# Bos taurus MTX2 – Metaxin-2 [A6QLL2]

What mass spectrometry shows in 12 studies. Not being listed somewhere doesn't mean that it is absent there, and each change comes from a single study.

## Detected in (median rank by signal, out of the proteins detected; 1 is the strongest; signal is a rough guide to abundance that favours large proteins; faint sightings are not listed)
• embryo — rank 630 of 1700 (1 study)
• sperm — rank 1000 of 2100 (2 studies, 670 to 1400)
• kidney — rank 1800 of 5200 (1 study)
• anterior pituitary — rank 1700 of 3800 (1 study)
• MDBK cells (Bos taurus with Caprine alphaherpesvirus 1) — rank 1600 of 3100 (1 study)
• arcuate nucleus — rank 1800 of 4300 (1 study)
• MDBK cells — rank 1600 of 3100 (1 study)
• rumen epithelium — rank 1600 of 3000 (1 study)
• blastocyst — rank 1600 of 2300 (1 study)
• testis — rank 2600 of 4400 (1 study)
• granulosa cells — rank 2700 of 4100 (1 study)

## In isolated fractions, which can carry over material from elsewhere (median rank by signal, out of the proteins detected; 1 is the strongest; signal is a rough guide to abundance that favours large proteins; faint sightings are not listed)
• heart, mitochondria — rank 310 of 3500 (1 study)